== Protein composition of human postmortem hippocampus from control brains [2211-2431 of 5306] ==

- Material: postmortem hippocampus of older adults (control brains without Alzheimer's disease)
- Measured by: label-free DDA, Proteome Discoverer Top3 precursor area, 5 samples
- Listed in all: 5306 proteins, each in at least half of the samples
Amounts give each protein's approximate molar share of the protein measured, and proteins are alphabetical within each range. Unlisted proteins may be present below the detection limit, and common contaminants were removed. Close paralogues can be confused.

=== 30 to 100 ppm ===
ABHD11 (sn-1-specific diacylglycerol lipase ABHD11); ABRAXAS2 (BRISC complex subunit Abraxas 2); ACAT1 (Acetyl-CoA acetyltransferase, mitochondrial); ACSBG1 (Long-chain-fatty-acid--CoA ligase ACSBG1); ACTBL2 (Beta-actin-like protein 2); ADGRB3 (Adhesion G protein-coupled receptor B3); AGPAT3 (1-acyl-sn-glycerol-3-phosphate acyltransferase gamma); AIMP1 (Aminoacyl tRNA synthase complex-interacting multifunctional protein 1); ALYREF (THO complex subunit 4); ANKRD29 (Ankyrin repeat domain-containing protein 29); ANXA3 (Annexin A3); AP3M2 (AP-3 complex subunit mu-2); ARFGEF1 (Brefeldin A-inhibited guanine nucleotide-exchange protein 1); ARHGAP21 (Rho GTPase-activating protein 21); ARHGAP26 (Rho GTPase-activating protein 26).
ARHGDIB (Rho GDP-dissociation inhibitor 2); ARHGEF37 (Rho guanine nucleotide exchange factor 37); ASTN1 (Astrotactin-1); ATAT1 (Alpha-tubulin N-acetyltransferase 1); ATP13A1 (Endoplasmic reticulum transmembrane helix translocase); ATP1B3 (Sodium/potassium-transporting ATPase subunit beta-3); BCLAF1 (Bcl-2-associated transcription factor 1); BEGAIN (Brain-enriched guanylate kinase-associated protein); BUB3 (Mitotic checkpoint protein BUB3); BZW1 (eIF5-mimic protein 2); C6orf136 (Uncharacterized protein C6orf136); CACNA2D2 (Voltage-dependent calcium channel subunit alpha-2/delta-2); CACNG3 (Voltage-dependent calcium channel gamma-3 subunit); CAMK1 (Calcium/calmodulin-dependent protein kinase type 1); CARM1 (Histone-arginine methyltransferase CARM1).
CBR3 (Carbonyl reductase [NADPH] 3); CBR4 (3-oxoacyl-[acyl-carrier-protein] reductase); CCDC43 (Coiled-coil domain-containing protein 43); CCDC47 (PAT complex subunit CCDC47); CDK18 (Cyclin-dependent kinase 18); CELF2 (CUGBP Elav-like family member 2); CHCHD7 (Coiled-coil-helix-coiled-coil-helix domain-containing protein 7); CHRM1 (Muscarinic acetylcholine receptor M1); CLCN6 (H(+)/Cl(-) exchange transporter 6); CLPTM1 (Putative lipid scramblase CLPTM1); CLVS1 (Clavesin-1); CNOT1 (CCR4-NOT transcription complex subunit 1); COPG1 (Coatomer subunit gamma-1); COPG2 (Coatomer subunit gamma-2); CP (Ceruloplasmin).
CTBP2 (C-terminal-binding protein 2); CYBRD1 (Plasma membrane ascorbate-dependent reductase CYBRD1); CYP46A1 (Cholesterol 24-hydroxylase); D2HGDH (D-2-hydroxyglutarate dehydrogenase, mitochondrial); DARS2 (Aspartate--tRNA ligase, mitochondrial); DDX3Y (ATP-dependent RNA helicase DDX3Y); DHCR7 (7-dehydrocholesterol reductase); DIABLO (Diablo IAP-binding mitochondrial protein); DIP2C (Disco-interacting protein 2 homolog C); DIRAS1 (GTP-binding protein Di-Ras1); DTNA (Dystrobrevin alpha); EEA1 (Early endosome antigen 1); EFTUD2 (116 kDa U5 small nuclear ribonucleoprotein component); EGFR (Epidermal growth factor receptor); EIF2AK2 (Interferon-induced, double-stranded RNA-activated protein kinase).
EIF5 (Eukaryotic translation initiation factor 5); ELMO1 (Engulfment and cell motility protein 1); EPHX4 (Epoxide hydrolase 4); EXOC7 (Exocyst complex component 7); FAF1 (FAS-associated factor 1); FAHD2A (Oxaloacetate tautomerase FAHD2A, mitochondrial); FAM107A (Actin-associated protein FAM107A); FBL (rRNA 2'-O-methyltransferase fibrillarin); FHIT (Bis(5'-adenosyl)-triphosphatase); FKBP5 (Peptidyl-prolyl cis-trans isomerase FKBP5); GAD1 (Glutamate decarboxylase 1); GAMT (Guanidinoacetate N-methyltransferase); GBE1 (1,4-alpha-glucan-branching enzyme); GDPD1 (Lysophospholipase D GDPD1); GET4 (Golgi to ER traffic protein 4 homolog).
GIPC1 (PDZ domain-containing protein GIPC1); GMPR2 (GMP reductase 2); GOLGA3 (Golgin subfamily A member 3); GOLPH3 (Golgi phosphoprotein 3); GOSR2 (Golgi SNAP receptor complex member 2); GRM2 (Metabotropic glutamate receptor 2); GSTZ1 (Maleylacetoacetate isomerase); GYS1 (Glycogen [starch] synthase, muscle); HDGFL3 (Hepatoma-derived growth factor-related protein 3); HERC4 (Probable E3 ubiquitin-protein ligase HERC4); HNRNPA0 (Heterogeneous nuclear ribonucleoprotein A0); HNRNPLL (Heterogeneous nuclear ribonucleoprotein L-like); HNRNPUL1 (Heterogeneous nuclear ribonucleoprotein U-like protein 1); HSD17B8 ((3R)-3-hydroxyacyl-CoA dehydrogenase); IAH1 (Isoamyl acetate-hydrolyzing esterase 1 homolog).
IBA57 (Iron-sulfur cluster assembly factor IBA57, mitochondrial); ICA1 (Islet cell autoantigen 1); IGHM (Immunoglobulin heavy constant mu); IGHV3-15 (Immunoglobulin heavy variable 3-15); INPP1 (Inositol polyphosphate 1-phosphatase); INPP5K (Inositol polyphosphate 5-phosphatase K); ITPK1 (Inositol-tetrakisphosphate 1-kinase); KARS1 (Lysine--tRNA ligase); KCTD8 (BTB/POZ domain-containing protein KCTD8); KIFAP3 (Kinesin-associated protein 3); KPNA1 (Importin subunit alpha-5); LETMD1 (LETM1 domain-containing protein 1); LIMK1 (LIM domain kinase 1); LNPK (Endoplasmic reticulum junction formation protein lunapark); LRP1B (Low-density lipoprotein receptor-related protein 1B).
LRRC59 (Leucine-rich repeat-containing protein 59); LUC7L2 (Putative RNA-binding protein Luc7-like 2); LZIC (Protein LZIC); M6PR (Cation-dependent mannose-6-phosphate receptor); MARK3 (MAP/microtubule affinity-regulating kinase 3); MCF2L (Guanine nucleotide exchange factor DBS); MESD (LRP chaperone MESD); MGLL (Monoglyceride lipase); MLYCD (Malonyl-CoA decarboxylase, mitochondrial); MMGT1 (ER membrane protein complex subunit 5); MRTFB (Myocardin-related transcription factor B); NAA10 (N-alpha-acetyltransferase 10); NAA15 (N-alpha-acetyltransferase 15, NatA auxiliary subunit); NCALD (Neurocalcin-delta); NDEL1 (Nuclear distribution protein nudE-like 1).
NDUFA1 (NADH dehydrogenase [ubiquinone] 1 alpha subcomplex subunit 1); NDUFB2 (NADH dehydrogenase [ubiquinone] 1 beta subcomplex subunit 2, mitochondrial); NELL2 (Protein kinase C-binding protein NELL2); NENF (Neudesin); NPM1 (Nucleophosmin); NRP1 (Neuropilin-1); NSMF (NMDA receptor synaptonuclear signaling and neuronal migration factor); NT5C2 (Cytosolic purine 5'-nucleotidase); NUDT14 (Uridine diphosphate glucose pyrophosphatase NUDT14); NUDT21 (Cleavage and polyadenylation specificity factor subunit 5); OSBPL1A (Oxysterol-binding protein-related protein 1); PCDH9 (Protocadherin-9); PCYOX1L (Prenylcysteine oxidase 1-like); PELO (Protein pelota homolog); PHYHD1 (Phytanoyl-CoA dioxygenase domain-containing protein 1).
PIR (Pirin); PPM1B (Protein phosphatase 1B); PPM1F (Protein phosphatase 1F); PRICKLE2 (Prickle-like protein 2); PRRT1 (Proline-rich transmembrane protein 1); PTGFRN (Prostaglandin F2 receptor negative regulator); PTGR1 (Prostaglandin reductase 1); RAB2B (Ras-related protein Rab-2B); RAB4A (Ras-related protein Rab-4A); RAB6D (Ras-related protein Rab-6D); RAD23A (UV excision repair protein RAD23 homolog A); RASAL2 (Ras GTPase-activating protein nGAP); RB1CC1 (RB1-inducible coiled-coil protein 1); RBMXL1 (RNA binding motif protein, X-linked-like-1); RBSN (Rabenosyn-5).
RCAN1 (Calcipressin-1); REEP1 (Receptor expression-enhancing protein 1); REPS1 (RalBP1-associated Eps domain-containing protein 1); RFTN2 (Raftlin-2); RGL2 (Ral guanine nucleotide dissociation stimulator-like 2); RGS6 (Regulator of G-protein signaling 6); RHOC (Rho-related GTP-binding protein RhoC); RHOT2 (Mitochondrial Rho GTPase 2); RILPL1 (RILP-like protein 1); ROBO2 (Roundabout homolog 2); RPL30 (Large ribosomal subunit protein eL30); SACS (Sacsin); SCD5 (Stearoyl-CoA desaturase 5); SCRN2 (Secernin-2); SDCBP (Syntenin-1).
SEC24C (Protein transport protein Sec24C); SERPINB9 (Serpin B9); SIK3 (Serine/threonine-protein kinase SIK3); SIRT3 (NAD-dependent protein deacetylase sirtuin-3, mitochondrial); SLC24A2 (Sodium/potassium/calcium exchanger 2); SLC25A27 (Mitochondrial uncoupling protein 4); SLC7A14 (Solute carrier family 7 member 14); SMAP2 (Stromal membrane-associated protein 2); SNRPD2 (Small nuclear ribonucleoprotein Sm D2); SNRPD3 (Small nuclear ribonucleoprotein Sm D3); SNX15 (Sorting nexin-15); SPARC (SPARC); SPON1 (Spondin-1); SRC (Proto-oncogene tyrosine-protein kinase Src); SRRT (Serrate RNA effector molecule homolog).
STAMBP (STAM-binding protein); STAT3 (Signal transducer and activator of transcription 3); STK38L (Serine/threonine-protein kinase 38-like); STT3A (Dolichyl-diphosphooligosaccharide--protein glycosyltransferase subunit STT3A); STX17 (Syntaxin-17); STXBP3 (Syntaxin-binding protein 3); SUOX (Sulfite oxidase, mitochondrial); SURF4 (Surfeit locus protein 4); TACO1 (Translational activator of cytochrome c oxidase 1); TAGLN (Transgelin); TBC1D5 (TBC1 domain family member 5); TCHH (Trichohyalin); TECPR1 (Tectonin beta-propeller repeat-containing protein 1); TFG (Protein TFG); TFRC (Transferrin receptor protein 1).
TIGAR (Fructose-2,6-bisphosphatase TIGAR); TIPRL (TIP41-like protein); TMEM245 (Transmembrane protein 245); TMEM35A (Novel acetylcholine receptor chaperone); TMEM43 (Transmembrane protein 43); TMPPE (Transmembrane protein with metallophosphoesterase domain); TNPO3 (Transportin-3); TNS3 (Tensin-3); TRAPPC10 (Trafficking protein particle complex subunit 10); TRAPPC8 (Trafficking protein particle complex subunit 8); TRAPPC9 (Trafficking protein particle complex subunit 9); TSC22D2 (TSC22 domain family protein 2); TXNDC5 (Thioredoxin domain-containing protein 5); UBE3A (Ubiquitin-protein ligase E3A); UBQLN1 (Ubiquilin-1).
UBR1 (E3 ubiquitin-protein ligase UBR1); UBR2 (E3 ubiquitin-protein ligase UBR2); UPF1 (Regulator of nonsense transcripts 1); VAC14 (Protein VAC14 homolog); VAMP1 (Vesicle-associated membrane protein 1); VIPAS39 (Spermatogenesis-defective protein 39 homolog); VPS26C (Vacuolar protein sorting-associated protein 26C); VTI1A (Vesicle transport through interaction with t-SNAREs homolog 1A); WASF2 (Actin-binding protein WASF2); WIPI2 (WD repeat domain phosphoinositide-interacting protein 2); ZFYVE1 (Zinc finger FYVE domain-containing protein 1).